PF3D7_1307900 (Tripartite motif protein, putative) in Plasmodium falciparum [Q8IEN6]

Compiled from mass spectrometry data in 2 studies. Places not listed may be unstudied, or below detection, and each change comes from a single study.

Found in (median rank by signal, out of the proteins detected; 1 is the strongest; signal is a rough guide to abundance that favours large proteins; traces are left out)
  cultured cells (Plasmodium falciparum with Homo sapiens): no. 1700 of 2500 (1 study)
  cultured cells: no. 2700 of 4100 (1 study)

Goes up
  DPL deletion vs wild type, day 9, in Plasmodium falciparum IGP2 gametocytes in cultured human red blood cells: 1.6x (n=4)